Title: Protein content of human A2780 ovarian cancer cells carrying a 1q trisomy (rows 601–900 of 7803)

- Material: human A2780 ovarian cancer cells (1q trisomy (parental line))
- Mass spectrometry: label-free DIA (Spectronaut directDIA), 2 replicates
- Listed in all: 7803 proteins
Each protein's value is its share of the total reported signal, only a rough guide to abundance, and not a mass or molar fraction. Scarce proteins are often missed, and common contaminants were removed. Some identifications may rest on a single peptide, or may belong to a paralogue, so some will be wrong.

Glyoxalase domain-containing protein 4 (GLOD4) [Q9HC38]: 0.033%; Aminopeptidase B (RNPEP) [Q9H4A4]: 0.033%; Importin-9 (IPO9) [Q96P70]: 0.033%; Adenylate kinase 2, mitochondrial (AK2) [P54819]: 0.033%; Mitochondrial import receptor subunit TOM40 homolog (TOMM40) [O96008]: 0.033%; Signal recognition particle subunit SRP68 (SRP68) [Q9UHB9]: 0.033%; Ribosomal RNA small subunit methyltransferase NEP1 (EMG1) [Q92979]: 0.033%; Pterin-4-alpha-carbinolamine dehydratase (PCBD1) [P61457]: 0.033%; HEAT repeat-containing protein 1 (HEATR1) [Q9H583]: 0.033%; Histone H2A type 2-C (H2AC20/H2AC18) [Q16777]: 0.032%; F-actin-capping protein subunit alpha-1 (CAPZA1) [P52907]: 0.032%; Farnesyl pyrophosphate synthase (FDPS) [P14324]: 0.032%; Myosin regulatory light chain 12B (MYL12B/MYL12A) [O14950]: 0.032%; Exportin-1 (XPO1) [O14980]: 0.032%; Alanine--tRNA ligase, cytoplasmic (AARS1) [P49588]: 0.032%; Dolichyl-diphosphooligosaccharide--protein glycosyltransferase subunit 2 (RPN2) [P04844]: 0.032%; Eukaryotic translation initiation factor 1b (EIF1B) [O60739]: 0.032%; Prelamin-A/C (LMNA) [P02545]: 0.032%; rRNA 2'-O-methyltransferase fibrillarin (FBL) [P22087]: 0.032%; LisH domain-containing protein ARMC9 (ARMC9) [Q7Z3E5]: 0.032%; Apoptosis inhibitor 5 (API5) [Q9BZZ5]: 0.032%; Coronin-1B (CORO1B) [Q9BR76]: 0.032%; BolA-like protein 2 (BOLA2) [Q9H3K6]: 0.032%; Enhancer of mRNA-decapping protein 4 (EDC4) [Q6P2E9]: 0.032%; ATP synthase peripheral stalk subunit F6, mitochondrial (ATP5PF) [P18859]: 0.032%; 26S proteasome non-ATPase regulatory subunit 14 (PSMD14) [O00487]: 0.032%; Heterogeneous nuclear ribonucleoprotein H3 (HNRNPH3) [P31942]: 0.031%; Isocitrate dehydrogenase [NADP] cytoplasmic (IDH1) [O75874]: 0.031%.
Medium-chain specific acyl-CoA dehydrogenase, mitochondrial (ACADM) [P11310]: 0.031%; Coatomer subunit beta (COPB1) [P53618]: 0.031%; ADP-sugar pyrophosphatase (NUDT5) [Q9UKK9]: 0.031%; Glycine--tRNA ligase (GARS1) [P41250]: 0.031%; Dolichyl-diphosphooligosaccharide--protein glycosyltransferase subunit STT3A (STT3A) [P46977]: 0.031%; Cytoplasmic dynein 1 heavy chain 1 (DYNC1H1) [Q14204]: 0.031%; Mitotic checkpoint protein BUB3 (BUB3) [O43684]: 0.031%; Myosin-9 (MYH9) [P35579]: 0.031%; Small ribosomal subunit protein mS34 (MRPS34) [P82930]: 0.031%; Discoidin domain-containing receptor 2 (DDR2) [Q16832]: 0.031%; Superoxide dismutase [Cu-Zn] (SOD1) [P00441]: 0.031%; Proteasomal ubiquitin receptor ADRM1 (ADRM1) [Q16186]: 0.031%; Dynactin subunit 2 (DCTN2) [Q13561]: 0.031%; Dolichol-phosphate mannosyltransferase subunit 1 (DPM1) [O60762]: 0.031%; Protein transport protein Sec61 subunit beta (SEC61B) [P60468]: 0.031%; Cytochrome b-c1 complex subunit 1, mitochondrial (UQCRC1) [P31930]: 0.031%; 26S proteasome non-ATPase regulatory subunit 8 (PSMD8) [P48556]: 0.031%; Insulin-like growth factor 2 mRNA-binding protein 2 (IGF2BP2) [Q9Y6M1]: 0.03%; Protocadherin Fat 2 (FAT2) [Q9NYQ8]: 0.03%; Arginine--tRNA ligase, cytoplasmic (RARS1) [P54136]: 0.03%; LIM and SH3 domain protein 1 (LASP1) [Q14847]: 0.03%; ATP-dependent RNA helicase DDX42 (DDX42) [Q86XP3]: 0.03%; Eukaryotic translation initiation factor 3 subunit L (EIF3L) [Q9Y262]: 0.03%; Cell division control protein 42 homolog (CDC42) [P60953]: 0.03%; DnaJ homolog subfamily A member 1 (DNAJA1) [P31689]: 0.03%; Ornithine aminotransferase, mitochondrial (OAT) [P04181]: 0.03%; RNA-binding protein 39 (RBM39) [Q14498]: 0.03%; Cytochrome c oxidase subunit 7A2, mitochondrial (COX7A2) [P14406]: 0.03%.
Obg-like ATPase 1 (OLA1) [Q9NTK5]: 0.03%; Isoleucine--tRNA ligase, mitochondrial (IARS2) [Q9NSE4]: 0.03%; N-alpha-acetyltransferase 15, NatA auxiliary subunit (NAA15) [Q9BXJ9]: 0.03%; Extended synaptotagmin-1 (ESYT1) [Q9BSJ8]: 0.03%; ATP-dependent 6-phosphofructokinase, muscle type (PFKM) [P08237]: 0.03%; Septin-9 (SEPTIN9) [Q9UHD8]: 0.03%; Lanosterol synthase (LSS) [P48449]: 0.03%; Bridge-like lipid transfer protein family member 3A (BLTP3A) [Q6BDS2]: 0.03%; RNA-binding protein 8A (RBM8A) [Q9Y5S9]: 0.03%; Moesin (MSN) [P26038]: 0.03%; NAD-dependent malic enzyme, mitochondrial (ME2) [P23368]: 0.03%; Thioredoxin domain-containing protein 12 (TXNDC12) [O95881]: 0.03%; Tryptophan--tRNA ligase, cytoplasmic (WARS1) [P23381]: 0.03%; ADP-ribosylation factor GTPase-activating protein 2 (ARFGAP2) [Q8N6H7]: 0.03%; Fructose-2,6-bisphosphatase TIGAR (TIGAR) [Q9NQ88]: 0.03%; Sarcoplasmic/endoplasmic reticulum calcium ATPase 2 (ATP2A2) [P16615]: 0.03%; Protein S100-A13 (S100A13) [Q99584]: 0.03%; Ataxin-10 (ATXN10) [Q9UBB4]: 0.029%; RNA-binding protein 4B (RBM4B) [Q9BQ04]: 0.029%; Tubulin beta-2A chain (TUBB2A) [Q13885]: 0.029%; Splicing factor 3B subunit 6 (SF3B6) [Q9Y3B4]: 0.029%; Proteasome subunit beta type-4 (PSMB4) [P28070]: 0.029%; Eukaryotic translation initiation factor 3 subunit G (EIF3G) [O75821]: 0.029%; Transcription elongation regulator 1 (TCERG1) [O14776]: 0.029%; Probable ATP-dependent RNA helicase DDX6 (DDX6) [P26196]: 0.029%; Large ribosomal subunit protein eL42 (RPL36A) [P83881]: 0.029%; Cytochrome c oxidase subunit NDUFA4 (NDUFA4) [O00483]: 0.029%; Coatomer subunit gamma-2 (COPG2) [Q9UBF2]: 0.029%.
Testis-expressed protein 10 (TEX10) [Q9NXF1]: 0.029%; Transmembrane protein 33 (TMEM33) [P57088]: 0.029%; Polyadenylate-binding protein 2 (PABPN1) [Q86U42]: 0.029%; Heme-binding protein 1 (HEBP1) [Q9NRV9]: 0.029%; Sideroflexin-1 (SFXN1) [Q9H9B4]: 0.029%; Voltage-gated monoatomic cation channel TMEM109 (TMEM109) [Q9BVC6]: 0.029%; Asparagine synthetase [glutamine-hydrolyzing] (ASNS) [P08243]: 0.029%; NAD(P)H dehydrogenase [quinone] 1 (NQO1) [P15559]: 0.029%; Anamorsin (CIAPIN1) [Q6FI81]: 0.029%; Acetyl-CoA acetyltransferase, cytosolic (ACAT2) [Q9BWD1]: 0.029%; U2 snRNP-associated SURP motif-containing protein (U2SURP) [O15042]: 0.029%; Golgi-associated kinase 1B (GASK1B) [Q6UWH4]: 0.029%; ERO1-like protein alpha (ERO1A) [Q96HE7]: 0.029%; Nucleolar and coiled-body phosphoprotein 1 (NOLC1) [Q14978]: 0.029%; Dynamin-1-like protein (DNM1L) [O00429]: 0.029%; Replication protein A 70 kDa DNA-binding subunit (RPA1) [P27694]: 0.028%; Proteasome inhibitor PI31 subunit (PSMF1) [Q92530]: 0.028%; 3-hydroxyacyl-CoA dehydrogenase type-2 (HSD17B10) [Q99714]: 0.028%; Methionine adenosyltransferase 2 subunit beta (MAT2B) [Q9NZL9]: 0.028%; Serine-threonine kinase receptor-associated protein (STRAP) [Q9Y3F4]: 0.028%; NSFL1 cofactor p47 (NSFL1C) [Q9UNZ2]: 0.028%; Eukaryotic translation initiation factor 3 subunit D (EIF3D) [O15371]: 0.028%; Y-box-binding protein 3 (YBX3) [P16989]: 0.028%; Dolichyl-diphosphooligosaccharide--protein glycosyltransferase subunit STT3B (STT3B) [Q8TCJ2]: 0.028%; Eukaryotic translation initiation factor 4 gamma 2 (EIF4G2) [P78344]: 0.028%; Protein phosphatase methylesterase 1 (PPME1) [Q9Y570]: 0.028%; 28S rRNA (cytosine(4447)-C(5))-methyltransferase (NOP2) [P46087]: 0.028%; Programmed cell death protein 10 (PDCD10) [Q9BUL8]: 0.028%.
Spindlin-1 (SPIN1) [Q9Y657]: 0.028%; Transgelin (TAGLN) [Q01995]: 0.028%; Parafibromin (CDC73) [Q6P1J9]: 0.028%; Retinol dehydrogenase 10 (RDH10) [Q8IZV5]: 0.028%; Nuclear factor NF-kappa-B p100 subunit (NFKB2) [Q00653]: 0.028%; Eukaryotic translation initiation factor 3 subunit F (EIF3F) [O00303]: 0.028%; Eukaryotic translation initiation factor 2 subunit 2 (EIF2S2) [P20042]: 0.028%; Translationally-controlled tumor protein (TPT1) [P13693]: 0.028%; RNA-binding protein with multiple splicing (RBPMS) [Q93062]: 0.028%; Splicing factor 3A subunit 1 (SF3A1) [Q15459]: 0.028%; Actin-related protein 2/3 complex subunit 3 (ARPC3) [O15145]: 0.028%; Enoyl-CoA hydratase, mitochondrial (ECHS1) [P30084]: 0.028%; Eukaryotic translation initiation factor 3 subunit I (EIF3I) [Q13347]: 0.028%; Lon protease homolog, mitochondrial (LONP1) [P36776]: 0.028%; Microtubule-associated protein RP/EB family member 1 (MAPRE1) [Q15691]: 0.028%; Eukaryotic translation initiation factor 5 (EIF5) [P55010]: 0.028%; U2 small nuclear ribonucleoprotein A' (SNRPA1) [P09661]: 0.028%; Epoxide hydrolase 1 (EPHX1) [P07099]: 0.028%; Kinesin-like protein KIF22 (KIF22) [Q14807]: 0.028%; 26S proteasome regulatory subunit 6A (PSMC3) [P17980]: 0.028%; SUMO-conjugating enzyme UBC9 (UBE2I) [P63279]: 0.028%; Ataxin-2-like protein (ATXN2L) [Q8WWM7]: 0.027%; Na(+)/H(+) exchange regulatory cofactor NHE-RF1 (NHERF1) [O14745]: 0.027%; eIF5-mimic protein 1 (BZW2) [Q9Y6E2]: 0.027%; Proteasome subunit alpha type-3 (PSMA3) [P25788]: 0.027%; La-related protein 1 (LARP1) [Q6PKG0]: 0.027%; Fumarate hydratase, mitochondrial (FH) [P07954]: 0.027%; Transportin-1 (TNPO1) [Q92973]: 0.027%.
Electrogenic aspartate/glutamate antiporter SLC25A13, mitochondrial (SLC25A13) [Q9UJS0]: 0.027%; NADH dehydrogenase [ubiquinone] iron-sulfur protein 3, mitochondrial (NDUFS3) [O75489]: 0.027%; Band 4.1-like protein 1 (EPB41L1) [Q9H4G0]: 0.027%; Glutathione reductase, mitochondrial (GSR) [P00390]: 0.027%; Actin-related protein 2/3 complex subunit 5 (ARPC5) [O15511]: 0.027%; Phosphoenolpyruvate carboxykinase [GTP], mitochondrial (PCK2) [Q16822]: 0.027%; F-actin-capping protein subunit alpha-2 (CAPZA2) [P47755]: 0.027%; Transforming protein RhoA (RHOA) [P61586]: 0.027%; Nucleolar protein 56 (NOP56) [O00567]: 0.027%; Serine--tRNA ligase, cytoplasmic (SARS1) [P49591]: 0.027%; 26S proteasome non-ATPase regulatory subunit 5 (PSMD5) [Q16401]: 0.027%; Rho GTPase-activating protein 1 (ARHGAP1) [Q07960]: 0.027%; ATP-binding cassette sub-family E member 1 (ABCE1) [P61221]: 0.027%; Ras-related C3 botulinum toxin substrate 1 (RAC1) [P63000]: 0.027%; Adenine phosphoribosyltransferase (APRT) [P07741]: 0.027%; Protein SGT1 homolog (SUGT1) [Q9Y2Z0]: 0.027%; CTP synthase 1 (CTPS1) [P17812]: 0.027%; Acylamino-acid-releasing enzyme (APEH) [P13798]: 0.027%; 26S proteasome non-ATPase regulatory subunit 2 (PSMD2) [Q13200]: 0.027%; Heterogeneous nuclear ribonucleoprotein L-like (HNRNPLL) [Q8WVV9]: 0.027%; Methylosome protein WDR77 (WDR77) [Q9BQA1]: 0.026%; RNA-binding protein FXR2 (FXR2) [P51116]: 0.026%; NADH dehydrogenase [ubiquinone] flavoprotein 2, mitochondrial (NDUFV2) [P19404]: 0.026%; Mitochondrial import receptor subunit TOM20 homolog (TOMM20) [Q15388]: 0.026%; Protein CDV3 homolog (CDV3) [Q9UKY7]: 0.026%; ATP synthase F(0) complex subunit 8 (MT-ATP8) [P03928]: 0.026%; Vacuolar protein sorting-associated protein 26A (VPS26A) [O75436]: 0.026%; Vesicle-associated membrane protein-associated protein A (VAPA) [Q9P0L0]: 0.026%.
DNA topoisomerase 2-beta (TOP2B) [Q02880]: 0.026%; GRB10-interacting GYF protein 2 (GIGYF2) [Q6Y7W6]: 0.026%; Prefoldin subunit 2 (PFDN2) [Q9UHV9]: 0.026%; 26S proteasome regulatory subunit 8 (PSMC5) [P62195]: 0.026%; Phosphoserine phosphatase (PSPH) [P78330]: 0.026%; Actin-related protein 3 (ACTR3) [P61158]: 0.026%; Diablo IAP-binding mitochondrial protein (DIABLO) [Q9NR28]: 0.026%; NADH dehydrogenase [ubiquinone] 1 alpha subcomplex subunit 13 (NDUFA13) [Q9P0J0]: 0.026%; Bcl-2-associated transcription factor 1 (BCLAF1) [Q9NYF8]: 0.026%; ATP synthase F(0) complex subunit a (MT-ATP6) [P00846]: 0.026%; Growth factor receptor-bound protein 2 (GRB2) [P62993]: 0.026%; dCTP pyrophosphatase 1 (DCTPP1) [Q9H773]: 0.026%; Cyclin-dependent kinase 2 (CDK2) [P24941]: 0.026%; Exosome RNA helicase MTR4 (MTREX) [P42285]: 0.026%; Cytoplasmic dynein 1 intermediate chain 2 (DYNC1I2) [Q13409]: 0.026%; Annexin A5 (ANXA5) [P08758]: 0.026%; Adenylate kinase isoenzyme 1 (AK1) [P00568]: 0.026%; Membrane-associated progesterone receptor component 2 (PGRMC2) [O15173]: 0.026%; Phenylalanine--tRNA ligase alpha subunit (FARSA) [Q9Y285]: 0.026%; Septin-2 (SEPTIN2) [Q15019]: 0.026%; Valine--tRNA ligase (VARS1) [P26640]: 0.026%; Thioredoxin domain-containing protein 17 (TXNDC17) [Q9BRA2]: 0.025%; Monofunctional C1-tetrahydrofolate synthase, mitochondrial (MTHFD1L) [Q6UB35]: 0.025%; NADH dehydrogenase [ubiquinone] 1 beta subcomplex subunit 10 (NDUFB10) [O96000]: 0.025%; Integrin beta-1 (ITGB1) [P05556]: 0.025%; Myosin light polypeptide 6 (MYL6) [P60660]: 0.025%; Lysine--tRNA ligase (KARS1) [Q15046]: 0.025%; Putative heat shock protein HSP 90-beta 4 (HSP90AB4P) [Q58FF6]: 0.025%.
Mannosyl-oligosaccharide glucosidase (MOGS) [Q13724]: 0.025%; Hepatoma-derived growth factor (HDGF) [P51858]: 0.025%; Programmed cell death 6-interacting protein (PDCD6IP) [Q8WUM4]: 0.025%; Twinfilin-1 (TWF1) [Q12792]: 0.025%; Scaffold attachment factor B2 (SAFB2) [Q14151]: 0.025%; Calponin-2 (CNN2) [Q99439]: 0.025%; Nucleolar protein 11 (NOL11) [Q9H8H0]: 0.025%; Protein phosphatase 1G (PPM1G) [O15355]: 0.025%; Probable ATP-dependent RNA helicase DDX27 (DDX27) [Q96GQ7]: 0.025%; Activator of basal transcription 1 (ABT1) [Q9ULW3]: 0.025%; Ubiquilin-1 (UBQLN1) [Q9UMX0]: 0.025%; Small COPII coat GTPase SAR1A (SAR1A) [Q9NR31]: 0.025%; Paraspeckle component 1 (PSPC1) [Q8WXF1]: 0.025%; TAR DNA-binding protein 43 (TARDBP) [Q13148]: 0.025%; G-rich sequence factor 1 (GRSF1) [Q12849]: 0.025%; 26S proteasome non-ATPase regulatory subunit 13 (PSMD13) [Q9UNM6]: 0.025%; 3'-5' exoribonuclease HELZ2 (HELZ2) [Q9BYK8]: 0.025%; Proteasome activator complex subunit 3 (PSME3) [P61289]: 0.025%; AP-2 complex subunit beta (AP2B1) [P63010]: 0.025%; Splicing factor 1 (SF1) [Q15637]: 0.025%; Ezrin (EZR) [P15311]: 0.025%; Alpha-mannosidase 2C1 (MAN2C1) [Q9NTJ4]: 0.025%; AP-2 complex subunit alpha-1 (AP2A1) [O95782]: 0.025%; Serrate RNA effector molecule homolog (SRRT) [Q9BXP5]: 0.025%; Small ubiquitin-related modifier 3 (SUMO3) [P55854]: 0.025%; Protein PRRC2C (PRRC2C) [Q9Y520]: 0.025%; Mitochondrial carrier homolog 2 (MTCH2) [Q9Y6C9]: 0.025%; Rap1 GTPase-GDP dissociation stimulator 1 (RAP1GDS1) [P52306]: 0.025%.
26S proteasome non-ATPase regulatory subunit 3 (PSMD3) [O43242]: 0.025%; ATP-dependent RNA helicase DDX1 (DDX1) [Q92499]: 0.024%; Cathepsin D (CTSD) [P07339]: 0.024%; Cold shock domain-containing protein E1 (CSDE1) [O75534]: 0.024%; Small ribosomal subunit protein eS24 (RPS24) [P62847]: 0.024%; RNA polymerase II-associated factor 1 homolog (PAF1) [Q8N7H5]: 0.024%; Polyglutamine-binding protein 1 (PQBP1) [O60828]: 0.024%; Non-selective voltage-gated ion channel VDAC3 (VDAC3) [Q9Y277]: 0.024%; Aspartate--tRNA ligase, mitochondrial (DARS2) [Q6PI48]: 0.024%; Endophilin-A2 (SH3GL1) [Q99961]: 0.024%; Tubulin--tyrosine ligase-like protein 12 (TTLL12) [Q14166]: 0.024%; Endothelial differentiation-related factor 1 (EDF1) [O60869]: 0.024%; Semaphorin-4B (SEMA4B) [Q9NPR2]: 0.024%; Protein CutA (CUTA) [O60888]: 0.024%; Ribonuclease inhibitor (RNH1) [P13489]: 0.024%; NADH dehydrogenase [ubiquinone] 1 alpha subcomplex subunit 9, mitochondrial (NDUFA9) [Q16795]: 0.024%; Sorting nexin-2 (SNX2) [O60749]: 0.024%; Small ubiquitin-related modifier 1 (SUMO1) [P63165]: 0.024%; Cytoskeleton-associated protein 5 (CKAP5) [Q14008]: 0.024%; 26S proteasome non-ATPase regulatory subunit 6 (PSMD6) [Q15008]: 0.024%; ADP-ribosylation factor-like protein 3 (ARL3) [P36405]: 0.024%; Glutamate dehydrogenase 1, mitochondrial (GLUD1) [P00367]: 0.024%; Ubiquitin-fold modifier 1 (UFM1) [P61960]: 0.024%; Ubiquitin-like protein NEDD8 (NEDD8) [Q15843]: 0.024%; PDZ and LIM domain protein 7 (PDLIM7) [Q9NR12]: 0.024%; Protein transport protein Sec61 subunit alpha isoform 1 (SEC61A1) [P61619]: 0.024%; 6-phosphogluconolactonase (PGLS) [O95336]: 0.024%; High mobility group protein B2 (HMGB2) [P26583]: 0.024%.
Protein mago nashi homolog 2 (MAGOHB) [Q96A72]: 0.024%; E3 SUMO-protein ligase PIAS4 (PIAS4) [Q8N2W9]: 0.024%; Serine palmitoyltransferase 3 (SPTLC3) [Q9NUV7]: 0.024%; Transformer-2 protein homolog beta (TRA2B) [P62995]: 0.024%; Acetyl-CoA carboxylase 1 (ACACA) [Q13085]: 0.024%; Rab-like protein 6 (RABL6) [Q3YEC7]: 0.024%; Ubiquitin recognition factor in ER-associated degradation protein 1 (UFD1) [Q92890]: 0.024%; Eukaryotic translation initiation factor 4E (EIF4E) [P06730]: 0.023%; Polyribonucleotide nucleotidyltransferase 1, mitochondrial (PNPT1) [Q8TCS8]: 0.023%; Seizure 6-like protein 2 (SEZ6L2) [Q6UXD5]: 0.023%; Proteasome subunit beta type-7 (PSMB7) [Q99436]: 0.023%; Superkiller complex protein 2 (SKIC2) [Q15477]: 0.023%; Glutamine--tRNA ligase (QARS1) [P47897]: 0.023%; Cytochrome c1, heme protein, mitochondrial (CYC1) [P08574]: 0.023%; Protein LSM12 (LSM12) [Q3MHD2]: 0.023%; Elongation factor G, mitochondrial (GFM1) [Q96RP9]: 0.023%; NADH-ubiquinone oxidoreductase 75 kDa subunit, mitochondrial (NDUFS1) [P28331]: 0.023%; Myb-binding protein 1A (MYBBP1A) [Q9BQG0]: 0.023%; Hypoxanthine-guanine phosphoribosyltransferase (HPRT1) [P00492]: 0.023%; Alcohol dehydrogenase class-3 (ADH5) [P11766]: 0.023%; Amidophosphoribosyltransferase (PPAT) [Q06203]: 0.023%; Programmed cell death protein 6 (PDCD6) [O75340]: 0.023%; Cytochrome c oxidase subunit 6B1 (COX6B1) [P14854]: 0.023%; BRCA2 and CDKN1A-interacting protein (BCCIP) [Q9P287]: 0.023%; Ribonucleoside-diphosphate reductase subunit M2 (RRM2) [P31350]: 0.023%; Protein transport protein Sec23A (SEC23A) [Q15436]: 0.023%; Thimet oligopeptidase (THOP1) [P52888]: 0.023%; Periostin (POSTN) [Q15063]: 0.023%.
Protocadherin-11 X-linked (PCDH11X/PCDH11Y) [Q9BZA7]: 0.023%; Cleavage stimulation factor subunit 3 (CSTF3) [Q12996]: 0.023%; Leucine--tRNA ligase, cytoplasmic (LARS1) [Q9P2J5]: 0.023%; Endoplasmic reticulum resident protein 44 (ERP44) [Q9BS26]: 0.023%; Signal peptidase complex subunit 2 (SPCS2) [Q15005]: 0.023%; Mini-chromosome maintenance complex-binding protein (MCMBP) [Q9BTE3]: 0.023%; C-terminal-binding protein 1 (CTBP1) [Q13363]: 0.023%; COP9 signalosome complex subunit 1 (GPS1) [Q13098]: 0.023%; Clustered mitochondria protein homolog (CLUH) [O75153]: 0.023%; Chromobox protein homolog 3 (CBX3) [Q13185]: 0.023%; NADH dehydrogenase [ubiquinone] 1 beta subcomplex subunit 11, mitochondrial (NDUFB11) [Q9NX14]: 0.023%; Acyl-CoA-binding protein (DBI) [P07108]: 0.023%; Membrane-associated tyrosine- and threonine-specific cdc2-inhibitory kinase (PKMYT1) [Q99640]: 0.023%; Dihydrolipoyllysine-residue succinyltransferase component of 2-oxoglutarate dehydrogenase complex, mitochondrial (DLST) [P36957]: 0.023%; Protein transport protein Sec61 subunit gamma (SEC61G) [P60059]: 0.023%; Annexin A11 (ANXA11) [P50995]: 0.023%; Protein DEK (DEK) [P35659]: 0.023%; Cytosol aminopeptidase (LAP3) [P28838]: 0.023%; PEST proteolytic signal-containing nuclear protein (PCNP) [Q8WW12]: 0.023%; RNA-binding protein 3 (RBM3) [P98179]: 0.022%.